Lipid species detected in the canine cancer cell line Jones by negative-mode LC-MS

Jones is a canine tumour line from an established veterinary cancer cell line panel. Lipids from cultured cells were extracted with methyl-tert-butyl ether and profiled by reversed-phase LC-MS in negative ion mode, which captures phospholipids and free fatty acids. The survey was designed to connect lipid composition with sensitivity to ferroptosis.

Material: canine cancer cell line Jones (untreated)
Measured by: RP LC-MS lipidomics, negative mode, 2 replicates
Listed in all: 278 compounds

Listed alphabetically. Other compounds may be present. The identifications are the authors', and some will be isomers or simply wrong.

compound	seen in
CL 16:0_16:1_16:1_18:1 (tentative)	1/2
CL 16:0_16:1_16:1_22:6 (tentative)	1/2
CL 16:0_16:1_18:1_18:1	1/2
CL 16:1_16:1_16:1_18:1 (tentative)	2/2
CL 16:1_16:1_18:1_18:1	2/2
CL 16:1_16:1_18:1_18:2	2/2
CL 16:1_16:1_18:1_18:4 (tentative)	1/2
CL 16:1_16:1_18:1_20:4 (tentative)	2/2
CL 16:1_16:1_18:1_22:4 (tentative)	1/2
CL 16:1_18:1_18:1_18:1	2/2
CL 16:1_18:1_18:1_18:2	2/2
CL 16:1_18:1_18:2_18:2	2/2
CL 16:1_18:1_18:2_20:4	1/2
CL 18:1_18:1_18:1_18:2	2/2
CL 18:1_18:1_18:2_18:2	2/2
CL 18:1_18:2_18:2_18:2	1/2
Eicosatrienoic acid	2/2
FA 18:1	2/2
LPC 16:0	2/2
LPC 16:1	2/2
LPC 18:0	2/2
LPC 18:1	2/2
LPC O-16:0	1/2
LPE 16:0	2/2
LPE 16:1	1/2
LPE 18:0	2/2
LPE 18:1	2/2
LPE 20:2	2/2
LPE 20:4	2/2
LPE 22:4	2/2
LPE 22:5	2/2
LPE O-18:1	2/2
LPE P-16:0	2/2
LPE P-20:0	2/2
LPG 18:1	2/2
LPI 18:0	2/2
LPI 18:1	2/2
LPI 20:3	2/2
LPI 20:4	2/2
LPS 18:1	1/2
Palmitic acid	2/2
PC 14:0_14:0	2/2
PC 14:0_15:0	1/2
PC 14:0_16:0	2/2
PC 14:0_16:1	2/2
PC 14:1_16:1	2/2
PC 14:1_20:4	2/2
PC 15:0_16:0	2/2
PC 15:0_16:1	2/2
PC 15:1_16:1	2/2
PC 15:1_18:2	2/2
PC 16:0_16:0	2/2
PC 16:0_16:1	2/2
PC 16:0_17:1	2/2
PC 16:0_18:0	2/2
PC 16:0_18:1	2/2
PC 16:0_18:3	2/2
PC 16:0_20:0	2/2
PC 16:0_20:3	2/2
PC 16:0_20:4	2/2
PC 16:0_20:5	2/2
PC 16:0_22:1	2/2
PC 16:0_22:6	2/2
PC 16:0_24:0	1/2
PC 16:0_24:1	2/2
PC 16:0_26:0	1/2
PC 16:1_16:1	2/2
PC 16:1_17:1	2/2
PC 16:1_18:1	2/2
PC 16:1_18:2	2/2
PC 16:1_18:3	2/2
PC 16:1_20:5	2/2
PC 17:0_18:0	2/2
PC 17:1_18:1	2/2
PC 17:1_20:2	2/2
PC 18:0_18:1	2/2
PC 18:0_18:3	2/2
PC 18:0_18:4	2/2
PC 18:0_20:4	2/2
PC 18:0_20:5	2/2
PC 18:0_22:3	2/2
PC 18:0_22:4	2/2
PC 18:0_22:5	2/2
PC 18:0_22:6	2/2
PC 18:1_18:1	2/2
PC 18:1_18:2	2/2
PC 18:1_19:0	2/2
PC 18:1_19:1	2/2
PC 18:1_20:1	2/2
PC 18:1_20:2	2/2
PC 18:1_20:4	2/2
PC 18:1_22:1	2/2
PC 18:1_22:2	2/2
PC 18:1_22:5	2/2
PC 18:1_22:6	2/2
PC 18:1_24:0	2/2
PC 18:1_24:1	2/2
PC 18:1_24:2	2/2
PC 19:0_20:2	1/2
PC 20:1_20:3	2/2
PC 20:3_20:4	1/2
PC O-16:0/14:0	2/2
PC O-16:0/16:0	2/2
PC O-16:0/16:1	2/2
PC O-16:0/20:4	2/2
PC O-16:0/22:1	2/2
PC O-16:1/18:1	2/2
PC O-18:0/16:0	2/2
PC O-18:0/18:1	2/2
PC O-18:0/20:4	2/2
PC O-18:0/22:1	2/2
PC O-18:0/22:4	2/2
PC O-18:1/16:0	2/2
PC O-18:1/16:1	2/2
PC O-18:1/20:4	2/2
PC O-20:0/16:0	1/2
PC O-22:0/16:0	1/2
PC P-16:0/16:0	2/2
PC P-16:0/20:4	2/2
PC P-16:1/18:1	2/2
PC P-16:1/20:4	2/2
PC P-16:1/22:4	1/2
PC P-18:1/20:4	2/2
PE 14:0_16:0	2/2
PE 14:0_16:1	2/2
PE 16:0/16:0	2/2
PE 16:0_16:1	2/2
PE 16:0_17:1	2/2
PE 16:0_18:0	2/2
PE 16:0_18:1	2/2
PE 16:0_18:3	2/2
PE 16:0_20:3	2/2
PE 16:0_20:4	2/2
PE 16:0_22:6	2/2
PE 16:1_16:1	2/2
PE 16:1_17:1	2/2
PE 16:1_18:1	2/2
PE 16:1_18:2	2/2
PE 16:1_20:3	2/2
PE 17:0_18:0	1/2
PE 17:0_20:3	2/2
PE 17:0_20:4	2/2
PE 17:1_18:1	2/2
PE 18:0_18:1	2/2
PE 18:0_18:2	2/2
PE 18:0_20:1	2/2
PE 18:0_20:2	2/2
PE 18:0_20:4	2/2
PE 18:0_22:4	2/2
PE 18:0_22:5	2/2
PE 18:0_22:6	2/2
PE 18:1/18:1	2/2
PE 18:1_18:2	2/2
PE 18:1_19:0	2/2
PE 18:1_20:1	2/2
PE 18:1_20:2	2/2
PE 18:1_20:4	2/2
PE 18:1_22:0	2/2
PE 18:1_22:1	2/2
PE 18:1_22:6	2/2
PE 18:1_24:0	2/2
PE 18:1_24:1	2/2
PE 18:2_24:1	2/2
PE 19:0_20:2	2/2
PE O-16:0/16:0	1/2
PE O-16:0/18:1	2/2
PE O-16:0/20:2	2/2
PE O-16:1/16:0	2/2
PE O-16:1/16:1	2/2
PE O-16:1/18:1	2/2
PE O-18:0/16:0	2/2
PE O-18:0/20:2	2/2
PE O-18:0/22:2	2/2
PE O-18:1/16:0	2/2
PE O-18:1/18:1	2/2
PE O-18:1/20:0	2/2
PE O-18:1/20:1	2/2
PE O-18:1/20:2	2/2
PE O-18:1/22:0	1/2
PE O-18:1/22:1	2/2
PE O-18:1/22:2	2/2
PE O-18:1/22:4	2/2
PE O-20:1/16:0	2/2
PE O-20:1/22:4	2/2
PE O-22:1/20:4	1/2
PE P-16:0/17:1	2/2
PE P-16:0/18:3	2/2
PE P-16:0/20:4	2/2
PE P-16:0/20:5	2/2
PE P-16:0/22:4	2/2
PE P-16:1/20:4	2/2
PE P-18:0/17:0	1/2
PE P-18:0/17:1	2/2
PE P-18:0/19:1	2/2
PE P-18:0/20:4	2/2
PE P-18:0/20:5	2/2
PE P-18:0/22:5	2/2
PE P-18:1/16:1	2/2
PE P-18:1/18:1	2/2
PE P-18:1/18:2	2/2
PE P-18:1/20:2	2/2
PE P-18:1/20:4	2/2
PE P-18:1/20:5	2/2
PE P-18:1/22:2	2/2
PE P-18:1/22:4	2/2
PE P-18:1/22:5	2/2
PE P-18:1/22:6	2/2
PE P-20:0/20:4	2/2
PE P-20:0/22:6	1/2
PE P-20:1/22:1	2/2
PE P-20:1/22:2	2/2
PE P-22:1/20:4	2/2
PG 14:0_18:1	2/2
PG 16:0_22:6	2/2
PG 16:1_22:6	2/2
PG 18:1/18:1	2/2
PG 18:1_18:2	2/2
PG 18:1_22:5	2/2
PG 18:2_22:6	2/2
PI 14:1_18:0	2/2
PI 16:0_18:1	2/2
PI 16:0_20:3	2/2
PI 16:0_20:4	2/2
PI 16:0_22:6	1/2
PI 16:0_24:4	2/2
PI 16:1_16:1	2/2
PI 16:1_18:1	2/2
PI 16:1_20:4	2/2
PI 17:0_20:4	2/2
PI 18:0_18:1	2/2
PI 18:0_18:2	2/2
PI 18:0_20:4	2/2
PI 18:0_22:3	2/2
PI 18:0_22:4	2/2
PI 18:0_22:6	2/2
PI 18:1_18:1	2/2
PI 18:1_20:2	2/2
PI 18:1_20:3	2/2
PI 18:1_20:4	2/2
PI 18:1_20:5	2/2
PI 18:1_22:5	2/2
PI 18:1_22:6	2/2
PI O-18:1_20:4	1/2
PS 16:0_16:1	2/2
PS 16:0_20:3	2/2
PS 16:0_20:4	1/2
PS 16:1_17:0	1/2
PS 16:1_18:1	2/2
PS 16:1_19:1	1/2
PS 17:1_18:0	2/2
PS 18:0_18:1	2/2
PS 18:0_20:1	2/2
PS 18:0_20:2	2/2
PS 18:0_20:3	2/2
PS 18:0_22:4	2/2
PS 18:0_24:6	2/2
PS 18:1_18:1	2/2
PS 18:1_18:2	2/2
PS 18:1_18:4	2/2
PS 18:1_19:1	2/2
PS 18:1_20:4	2/2
PS 18:1_22:0	2/2
PS 18:1_22:1	2/2
PS 18:1_24:1	2/2
PS 18:2_20:3	2/2
PS 19:1_20:4 (tentative)	2/2
PS 20:1_20:2	2/2
PS 20:3_20:3	2/2
PS 20:3_20:4	2/2
PS 20:3_22:6	2/2
PS 20:4_24:1	1/2
PS O-18:1_16:1	2/2
PS O-18:1_18:1	2/2
PS O-18:1_20:4	2/2
PS P-18:1_16:1	2/2
PS P-18:1_18:1	2/2
PS P-18:1_20:4	2/2
Stearic acid	2/2

Ether lipids are prominent: besides many plasmalogen and alkyl PE and PC species, an ether lysophosphatidylcholine (LPC O-16:0) is detected. Arachidonoyl chains occur within many phospholipids.